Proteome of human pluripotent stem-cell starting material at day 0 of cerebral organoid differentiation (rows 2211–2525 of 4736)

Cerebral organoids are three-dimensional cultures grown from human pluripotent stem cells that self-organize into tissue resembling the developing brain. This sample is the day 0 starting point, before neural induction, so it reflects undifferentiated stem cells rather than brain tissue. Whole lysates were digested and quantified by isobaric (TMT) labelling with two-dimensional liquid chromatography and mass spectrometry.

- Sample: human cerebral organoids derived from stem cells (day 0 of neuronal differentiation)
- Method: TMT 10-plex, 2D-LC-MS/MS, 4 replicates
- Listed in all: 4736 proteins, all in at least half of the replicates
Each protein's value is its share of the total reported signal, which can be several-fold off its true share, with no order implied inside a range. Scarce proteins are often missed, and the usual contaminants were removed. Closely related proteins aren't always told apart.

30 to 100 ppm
- ABHD11 – sn-1-specific diacylglycerol lipase ABHD11 [Q8NFV4]
- ABHD12 – Lysophosphatidylserine lipase ABHD12 [Q8N2K0]
- ABRACL – Costars family protein ABRACL [Q9P1F3]
- ACBD3 – Golgi resident protein GCP60 [Q9H3P7]
- ACSL1 – Long-chain-fatty-acid--CoA ligase 1 [P33121]
- ACTR10 – Actin-related protein 10 [Q9NZ32]
- ADRM1 – Proteasomal ubiquitin receptor ADRM1 [Q16186]
- AGFG1 – Arf-GAP domain and FG repeat-containing protein 1 [P52594]
- AHCTF1 – Protein ELYS [Q8WYP5]
- AIMP2 – Aminoacyl tRNA synthase complex-interacting multifunctional protein 2 [Q13155]
- AIP – AH receptor-interacting protein [O00170]
- AKR1C1/AKR1C3 – Aldo-keto reductase family 1 member C1 [Q04828]
- ALDH16A1 – Aldehyde dehydrogenase family 16 member A1 [Q8IZ83]
- ALG2 – Alpha-1,3/1,6-mannosyltransferase ALG2 [Q9H553]
- ALG6 – Dolichyl pyrophosphate Man9GlcNAc2 alpha-1,3-glucosyltransferase [Q9Y672]
- AMPH – Amphiphysin [P49418]
- ANAPC7 – Anaphase-promoting complex subunit 7 [Q9UJX3]
- ANK3 – Ankyrin-3 [Q12955]
- ANKMY2 – Ankyrin repeat and MYND domain-containing protein 2 [Q8IV38]
- ARF6 – ADP-ribosylation factor 6 [P62330]
- ARFIP1 – Arfaptin-1 [P53367]
- ARFIP2 – Arfaptin-2 [P53365]
- ARGLU1 – Arginine and glutamate-rich protein 1 [Q9NWB6]
- ARMC10 – Armadillo repeat-containing protein 10 [Q8N2F6]
- ARMCX1 – Armadillo repeat-containing X-linked protein 1 [Q9P291]
- ARMCX2 – Armadillo repeat-containing X-linked protein 2 [Q7L311]
- ARMCX3 – Armadillo repeat-containing X-linked protein 3 [Q9UH62]
- ARMT1 – Damage-control phosphatase ARMT1 [Q9H993]
- ARRB2 – Beta-arrestin-2 [P32121]
- ATAD2B – ATPase family AAA domain-containing protein 2B [Q9ULI0]
- ATP2B4 – Plasma membrane calcium-transporting ATPase 4 [P23634]
- ATP5F1D – ATP synthase F(1) complex subunit delta, mitochondrial [P30049]
- ATP9A – Probable phospholipid-transporting ATPase IIA [O75110]
- BAIAP2 – BAR/IMD domain-containing adapter protein 2 [Q9UQB8]
- BCR – Breakpoint cluster region protein [P11274]
- BCS1L – Mitochondrial chaperone BCS1 [Q9Y276]
- BPNT2 – Golgi-resident adenosine 3',5'-bisphosphate 3'-phosphatase [Q9NX62]
- BRD1 – Bromodomain-containing protein 1 [O95696]
- CA8 – Carbonic anhydrase-related protein [P35219]
- CAP2 – Adenylyl cyclase-associated protein 2 [P40123]
- CCDC134 – Coiled-coil domain-containing protein 134 [Q9H6E4]
- CCDC6 – Coiled-coil domain-containing protein 6 [Q16204]
- CD200 – OX-2 membrane glycoprotein [P41217]
- CD47 – Leukocyte surface antigen CD47 [Q08722]
- CDC16 – Cell division cycle protein 16 homolog [Q13042]
- CDC23 – Cell division cycle protein 23 homolog [Q9UJX2]
- CDV3 – Protein CDV3 homolog [Q9UKY7]
- CEMIP2 – Cell surface hyaluronidase CEMIP2 [Q9UHN6]
- CERS1 – Ceramide synthase 1 [P27544]
- CETN2 – Centrin-2 [P41208]
- CHD2 – Chromodomain-helicase-DNA-binding protein 2 [O14647]
- CHID1 – Chitinase domain-containing protein 1 [Q9BWS9]
- CHP1 – Calcineurin B homologous protein 1 [Q99653]
- CIAPIN1 – Anamorsin [Q6FI81]
- CKAP2 – Cytoskeleton-associated protein 2 [Q8WWK9]
- CLCN5 – H(+)/Cl(-) exchange transporter 5 [P51795]
- CLGN – Calmegin [O14967]
- CLTB – Clathrin light chain B [P09497]
- CMBL – Carboxymethylenebutenolidase homolog [Q96DG6]
- COA7 – Cytochrome c oxidase assembly factor 7 [Q96BR5]
- CTCF – Transcriptional repressor CTCF [P49711]
- CTNND2 – Catenin delta-2 [Q9UQB3]
- CUTA – Protein CutA [O60888]
- CWC22 – Pre-mRNA-splicing factor CWC22 homolog [Q9HCG8]
- CYFIP1 – Cytoplasmic FMR1-interacting protein 1 [Q7L576]
- DAAM1 – Disheveled-associated activator of morphogenesis 1 [Q9Y4D1]
- DCAF13 – DDB1- and CUL4-associated factor 13 [Q9NV06]
- DCK – Deoxycytidine kinase [P27707]
- DCLK2 – Serine/threonine-protein kinase DCLK2 [Q8N568]
- DDX56 – Probable ATP-dependent RNA helicase DDX56 [Q9NY93]
- DFFA – DNA fragmentation factor subunit alpha [O00273]
- DGLUCY – D-glutamate cyclase, mitochondrial [Q7Z3D6]
- DHTKD1 – 2-oxoadipate dehydrogenase complex component E1 [Q96HY7]
- DIDO1 – Death-inducer obliterator 1 [Q9BTC0]
- DIP2B – Disco-interacting protein 2 homolog B [Q9P265]
- DNAJB6 – DnaJ homolog subfamily B member 6 [O75190]
- DNAJC13 – DnaJ homolog subfamily C member 13 [O75165]
- DNM3 – Dynamin-3 [Q9UQ16]
- DPF2 – Zinc finger protein ubi-d4 [Q92785]
- EARS2 – Nondiscriminating glutamyl-tRNA synthetase EARS2, mitochondrial [Q5JPH6]
- EIF2B3 – Translation initiation factor eIF2B subunit gamma [Q9NR50]
- ELP3 – Elongator complex protein 3 [Q9H9T3]
- ENOPH1 – Enolase-phosphatase E1 [Q9UHY7]
- EPHB2 – Ephrin type-B receptor 2 [P29323]
- EPHX2 – Bifunctional epoxide hydrolase 2 [P34913]
- EPM2AIP1 – EPM2A-interacting protein 1 [Q7L775]
- EXOC8 – Exocyst complex component 8 [Q8IYI6]
- EXOSC4 – Exosome complex component RRP41 [Q9NPD3]
- FABP1 – Fatty acid-binding protein, liver [P07148]
- FAF1 – FAS-associated factor 1 [Q9UNN5]
- FAM120A – Constitutive coactivator of PPAR-gamma-like protein 1 [Q9NZB2]
- FAM3C – Protein FAM3C [Q92520]
- FASTKD5 – FAST kinase domain-containing protein 5, mitochondrial [Q7L8L6]
- FDXR – NADPH:adrenodoxin oxidoreductase, mitochondrial [P22570]
- FERMT2 – Fermitin family homolog 2 [Q96AC1]
- FIBP – Acidic fibroblast growth factor intracellular-binding protein [O43427]
- FN3KRP – Ketosamine-3-kinase [Q9HA64]
- FTH1 – Ferritin heavy chain [P02794]
- GALNT7 – N-acetylgalactosaminyltransferase 7 [Q86SF2]
- GAPVD1 – GTPase-activating protein and VPS9 domain-containing protein 1 [Q14C86]
- GBA1 – Lysosomal acid glucosylceramidase [P04062]
- GDAP1L1 – Ganglioside-induced differentiation-associated protein 1-like 1 [Q96MZ0]
- GDPD1 – Lysophospholipase D GDPD1 [Q8N9F7]
- GINS4 – DNA replication complex GINS protein SLD5 [Q9BRT9]
- GJA1 – Gap junction alpha-1 protein [P17302]
- GMDS – GDP-mannose 4,6 dehydratase [O60547]
- GNG12 – Guanine nucleotide-binding protein G(I)/G(S)/G(O) subunit gamma-12 [Q9UBI6]
- GOLGA3 – Golgin subfamily A member 3 [Q08378]
- GOLGB1 – Golgin subfamily B member 1 [Q14789]
- GOLIM4 – Golgi integral membrane protein 4 [O00461]
- GPM6B – Glycoprotein M6B [B7Z613]
- GPT2 – Alanine aminotransferase 2 [Q8TD30]
- GSTK1 – Glutathione S-transferase kappa 1 [Q9Y2Q3]
- GTF3C2 – General transcription factor 3C polypeptide 2 [Q8WUA4]
- HECTD1 – E3 ubiquitin-protein ligase HECTD1 [Q9ULT8]
- HIBADH – 3-hydroxyisobutyrate dehydrogenase, mitochondrial [P31937]
- HMOX2 – Heme oxygenase 2 [P30519]
- HTT – Huntingtin [P42858]
- IBA57 – Iron-sulfur cluster assembly factor IBA57, mitochondrial [Q5T440]
- IFT27 – Intraflagellar transport protein 27 homolog [Q9BW83]
- IGF1R – Insulin-like growth factor 1 receptor [P08069]
- ILKAP – Integrin-linked kinase-associated serine/threonine phosphatase 2C [Q9H0C8]
- IPO4 – Importin-4 [Q8TEX9]
- IRS2 – Insulin receptor substrate 2 [Q9Y4H2]
- ISCU – Iron-sulfur cluster assembly enzyme ISCU [Q9H1K1]
- KBTBD11 – Kelch repeat and BTB domain-containing protein 11 [O94819]
- KDSR – 3-ketodihydrosphingosine reductase [Q06136]
- KIF22 – Kinesin-like protein KIF22 [Q14807]
- KIF5A – Kinesin heavy chain isoform 5A [Q12840]
- KLC4 – Kinesin light chain 4 [Q9NSK0]
- KRR1 – KRR1 small subunit processome component homolog [Q13601]
- L2HGDH – L-2-hydroxyglutarate dehydrogenase, mitochondrial [Q9H9P8]
- LAMTOR1 – Ragulator complex protein LAMTOR1 [Q6IAA8]
- LARP4B – La-related protein 4B [Q92615]
- LCLAT1 – Lysocardiolipin acyltransferase 1 [Q6UWP7]
- LCMT1 – Leucine carboxyl methyltransferase 1 [Q9UIC8]
- LEMD3 – Inner nuclear membrane protein Man1 [Q9Y2U8]
- LRBA – Lipopolysaccharide-responsive and beige-like anchor protein [P50851]
- LRRC57 – Leucine-rich repeat-containing protein 57 [Q8N9N7]
- LSG1 – Large subunit GTPase 1 homolog [Q9H089]
- LSM2 – U6 snRNA-associated Sm-like protein LSm2 [Q9Y333]
- LSM7 – U6 snRNA-associated Sm-like protein LSm7 [Q9UK45]
- LYPLAL1 – Lysophospholipase-like protein 1 [Q5VWZ2]
- MAGED1 – Melanoma-associated antigen D1 [Q9Y5V3]
- MAPKAPK2 – MAP kinase-activated protein kinase 2 [P49137]
- MICOS13 – MICOS complex subunit MIC13 [Q5XKP0]
- MIPEP – Mitochondrial intermediate peptidase [Q99797]
- MORC2 – ATPase MORC2 [Q9Y6X9]
- MOV10 – Helicase MOV-10 [Q9HCE1]
- MPI – Mannose-6-phosphate isomerase [P34949]
- MPZL1 – Myelin protein zero-like protein 1 [O95297]
- MRPL22 – Large ribosomal subunit protein uL22m [Q9NWU5]
- MRPL49 – Large ribosomal subunit protein mL49 [Q13405]
- MRPS2 – Small ribosomal subunit protein uS2m [Q9Y399]
- MRPS31 – Small ribosomal subunit protein mS31 [Q92665]
- MTDH – Protein LYRIC [Q86UE4]
- MTOR – Serine/threonine-protein kinase mTOR [P42345]
- MVD – Diphosphomevalonate decarboxylase [P53602]
- MYH14 – Myosin-14 [Q7Z406]
- NAGA – Alpha-N-acetylgalactosaminidase [P17050]
- NCK1 – SH2/SH3 adapter protein NCK1 [P16333]
- NDC1 – Nucleoporin NDC1 [Q9BTX1]
- NDRG4 – Protein NDRG4 [Q9ULP0]
- NDUFA12 – NADH dehydrogenase [ubiquinone] 1 alpha subcomplex subunit 12 [Q9UI09]
- NDUFA2 – NADH dehydrogenase [ubiquinone] 1 alpha subcomplex subunit 2 [O43678]
- NDUFB3 – NADH dehydrogenase [ubiquinone] 1 beta subcomplex subunit 3 [O43676]
- NDUFB8 – NADH dehydrogenase [ubiquinone] 1 beta subcomplex subunit 8, mitochondrial [O95169]
- NDUFS4 – NADH dehydrogenase [ubiquinone] iron-sulfur protein 4, mitochondrial [O43181]
- NECTIN1 – Nectin-1 [Q15223]
- NEGR1 – Neuronal growth regulator 1 [Q7Z3B1]
- NEK9 – Serine/threonine-protein kinase Nek9 [Q8TD19]
- NEU3 – Sialidase-3 [Q9UQ49]
- NIFK – MKI67 FHA domain-interacting nucleolar phosphoprotein [Q9BYG3]
- NIP7 – 60S ribosome subunit biogenesis protein NIP7 homolog [Q9Y221]
- NIT2 – Omega-amidase NIT2 [Q9NQR4]
- NOP9 – Nucleolar protein 9 [Q86U38]
- NPTN – Neuroplastin [Q9Y639]
- NSA2 – Ribosome biogenesis protein NSA2 homolog [O95478]
- NSD3 – Histone-lysine N-methyltransferase NSD3 [Q9BZ95]
- NTF4 – Neurotrophin-4 [P34130]
- NUCB2 – Nucleobindin-2 [P80303]
- NUP35 – Nucleoporin NUP35 [Q8NFH5]
- NUP43 – Nucleoporin Nup43 [Q8NFH3]
- OCIAD2 – OCIA domain-containing protein 2 [Q56VL3]
- OCRL – Inositol polyphosphate 5-phosphatase OCRL [Q01968]
- OS9 – Protein OS-9 [Q13438]
- PAF1 – RNA polymerase II-associated factor 1 homolog [Q8N7H5]
- PAK1 – Serine/threonine-protein kinase PAK 1 [Q13153]
- PAK4 – Serine/threonine-protein kinase PAK 4 [O96013]
- PAPOLA – Poly(A) polymerase alpha [P51003]
- PARN – Poly(A)-specific ribonuclease PARN [A0A494C156]
- PARS2 – Probable proline--tRNA ligase, mitochondrial [Q7L3T8]
- PAXX – Protein PAXX [Q9BUH6]
- PBXIP1 – Pre-B-cell leukemia transcription factor-interacting protein 1 [Q96AQ6]
- PCM1 – Pericentriolar material 1 protein [Q15154]
- PDLIM5 – PDZ and LIM domain protein 5 [Q96HC4]
- PDXK – Pyridoxal kinase [O00764]
- PDXP – Chronophin [Q96GD0]
- PHYHIPL – Phytanoyl-CoA hydroxylase-interacting protein-like [Q96FC7]
- PI4K2A – Phosphatidylinositol 4-kinase type 2-alpha [Q9BTU6]
- PIGK – GPI-anchor transamidase [Q92643]
- PIGS – GPI-anchor transamidase component PIGS [Q96S52]
- PLCD1 – 1-phosphatidylinositol 4,5-bisphosphate phosphodiesterase delta-1 [P51178]
- PLIN2 – Perilipin-2 [Q99541]
- PLIN3 – Perilipin-3 [O60664]
- PLPBP – Pyridoxal phosphate homeostasis protein [O94903]
- POLB – DNA polymerase beta [P06746]
- POLRMT – DNA-directed RNA polymerase, mitochondrial [O00411]
- POU2F1 – POU domain, class 2, transcription factor 1 [P14859]
- PPDPF – Pancreatic progenitor cell differentiation and proliferation factor [Q9H3Y8]
- PPM1L – Protein phosphatase 1L [Q5SGD2]
- PPME1 – Protein phosphatase methylesterase 1 [Q9Y570]
- PPWD1 – Peptidylprolyl isomerase domain and WD repeat-containing protein 1 [Q96BP3]
- PTGR2 – Prostaglandin reductase 2 [Q8N8N7]
- PTPN23 – Tyrosine-protein phosphatase non-receptor type 23 [Q9H3S7]
- PTRH2 – Peptidyl-tRNA hydrolase 2, mitochondrial [Q9Y3E5]
- PUS1 – Pseudouridylate synthase 1 homolog [Q9Y606]
- PYGL – Glycogen phosphorylase, liver form [P06737]
- RAB13 – Ras-related protein Rab-13 [P51153]
- RAB22A – Ras-related protein Rab-22A [Q9UL26]
- RAB2B – Ras-related protein Rab-2B [Q8WUD1]
- RAB39A – Ras-related protein Rab-39A [Q14964]
- RAB3GAP1 – Rab3 GTPase-activating protein catalytic subunit [Q15042]
- RALGAPA1 – Ral GTPase-activating protein subunit alpha-1 [Q6GYQ0]
- RBM22 – Pre-mRNA-splicing factor RBM22 [Q9NW64]
- RBM3 – RNA-binding protein 3 [P98179]
- RBM42 – RNA-binding protein 42 [Q9BTD8]
- RBP1 – Retinol-binding protein 1 [P09455]
- RBPJ – Recombining binding protein suppressor of hairless [Q06330]
- RDH13 – Retinol dehydrogenase 13 [Q8NBN7]
- RECQL – ATP-dependent DNA helicase Q1 [P46063]
- RFC2 – Replication factor C subunit 2 [P35250]
- RHOB – Rho-related GTP-binding protein RhoB [P62745]
- RNF20 – E3 ubiquitin-protein ligase BRE1A [Q5VTR2]
- RNF214 – RING finger protein 214 [Q8ND24]
- ROCK2 – Rho-associated protein kinase 2 [O75116]
- RPF2 – Ribosome production factor 2 homolog [Q9H7B2]
- RPP30 – Ribonuclease P protein subunit p30 [P78346]
- RRAGA/RRAGB – Ras-related GTP-binding protein A [Q7L523]
- RRAS2 – Ras-related protein R-Ras2 [P62070]
- RRP1 – Ribosomal RNA processing protein 1 homolog A [P56182]
- RRP15 – RRP15-like protein [Q9Y3B9]
- RTCA – RNA 3'-terminal phosphate cyclase [O00442]
- SALL4 – Sal-like protein 4 [Q9UJQ4]
- SBF1 – Myotubularin-related protein 5 [O95248]
- SEL1L – Protein sel-1 homolog 1 [Q9UBV2]
- SF1 – Splicing factor 1 [Q15637]
- SF3B5 – Splicing factor 3B subunit 5 [Q9BWJ5]
- SFRP1 – Secreted frizzled-related protein 1 [Q8N474]
- SKIC3 – Superkiller complex protein 3 [Q6PGP7]
- SLC27A4 – Long-chain fatty acid transport protein 4 [Q6P1M0]
- SLK – STE20-like serine/threonine-protein kinase [Q9H2G2]
- SMAD2/SMAD3 – Mothers against decapentaplegic homolog 2 [Q15796]
- SMAP1 – Stromal membrane-associated protein 1 [Q8IYB5]
- SNRPB2 – U2 small nuclear ribonucleoprotein B'' [P08579]
- SNRPC – U1 small nuclear ribonucleoprotein C [P09234]
- SNRPF – Small nuclear ribonucleoprotein F [P62306]
- SPAG9 – C-Jun-amino-terminal kinase-interacting protein 4 [O60271]
- SPINT2 – Kunitz-type protease inhibitor 2 [O43291]
- SRSF4 – Serine/arginine-rich splicing factor 4 [Q08170]
- STK39 – STE20/SPS1-related proline-alanine-rich protein kinase [Q9UEW8]
- STRIP1 – Striatin-interacting protein 1 [Q5VSL9]
- STX7 – Syntaxin-7 [O15400]
- SUMF2 – Inactive C-alpha-formylglycine-generating enzyme 2 [Q8NBJ7]
- SUN1 – SUN domain-containing protein 1 [O94901]
- SURF6 – Surfeit locus protein 6 [O75683]
- SUV39H2 – Histone-lysine N-methyltransferase SUV39H2 [Q9H5I1]
- SV2A – Synaptic vesicle glycoprotein 2A [Q7L0J3]
- SYNJ1 – Synaptojanin-1 [O43426]
- SYPL1 – Synaptophysin-like protein 1 [Q16563]
- TAF2 – Transcription initiation factor TFIID subunit 2 [Q6P1X5]
- TBC1D13 – TBC1 domain family member 13 [Q9NVG8]
- TBC1D9B – TBC1 domain family member 9B [Q66K14]
- TENM2 – Teneurin-2 [Q9NT68]
- THOC1 – THO complex subunit 1 [Q96FV9]
- TIMM8A – Mitochondrial import inner membrane translocase subunit Tim8 A [O60220]
- TMED4 – Transmembrane emp24 domain-containing protein 4 [Q7Z7H5]
- TMEM11 – Transmembrane protein 11, mitochondrial [P17152]
- TMOD2 – Tropomodulin-2 [Q9NZR1]
- TMSB15B/TMSB15A – Thymosin beta-15B [P0CG35]
- TMX2 – Thioredoxin-related transmembrane protein 2 [Q9Y320]
- TOMM22 – Mitochondrial import receptor subunit TOM22 homolog [Q9NS69]
- TP53RK – EKC/KEOPS complex subunit TP53RK [Q96S44]
- TRAPPC4 – Trafficking protein particle complex subunit 4 [Q9Y296]
- TRIM25 – E3 ubiquitin/ISG15 ligase TRIM25 [Q14258]
- TRIO – Triple functional domain protein [O75962]
- TRRAP – Transformation/transcription domain-associated protein [Q9Y4A5]
- TSPAN6 – Tetraspanin-6 [O43657]
- TTC9C – Tetratricopeptide repeat protein 9C [Q8N5M4]
- TWF2 – Twinfilin-2 [Q6IBS0]
- TXLNA – Alpha-taxilin [P40222]
- TXLNG – Gamma-taxilin [Q9NUQ3]
- TYMS – Thymidylate synthase [P04818]
- UBE2E2/UBE2E3/UBE2E1 – Ubiquitin-conjugating enzyme E2 E2 [Q96LR5]
- UBQLN1 – Ubiquilin-1 [Q9UMX0]
- UBXN4 – UBX domain-containing protein 4 [Q92575]
- UCHL3 – Ubiquitin carboxyl-terminal hydrolase isozyme L3 [P15374]
- UFSP2 – Ufm1-specific protease 2 [Q9NUQ7]
- UQCR10 – Cytochrome b-c1 complex subunit 9 [Q9UDW1]
- UQCRH/UQCRHL – Cytochrome b-c1 complex subunit 6, mitochondrial [P07919]
- URB1 – Nucleolar pre-ribosomal-associated protein 1 [O60287]
- USP24 – Ubiquitin carboxyl-terminal hydrolase 24 [Q9UPU5]
- UTP6 – U3 small nucleolar RNA-associated protein 6 homolog [Q9NYH9]
- VAV2 – Guanine nucleotide exchange factor VAV2 [P52735]
- VPS13D – Intermembrane lipid transfer protein VPS13D [Q5THJ4]
- VPS33B – Vacuolar protein sorting-associated protein 33B [Q9H267]
- WBP11 – WW domain-binding protein 11 [Q9Y2W2]
- WDR37 – WD repeat-containing protein 37 [Q9Y2I8]
- WDR47 – WD repeat-containing protein 47 [O94967]
- YTHDF2 – YTH domain-containing family protein 2 [Q9Y5A9]
- YY2/YY1 – Transcription factor YY2 [O15391]
- ZC3H14 – Zinc finger CCCH domain-containing protein 14 [Q6PJT7]
- ZC3H18 – Zinc finger CCCH domain-containing protein 18 [Q86VM9]
- ZRANB2 – Zinc finger Ran-binding domain-containing protein 2 [O95218]
- ZYX – Zyxin [Q15942]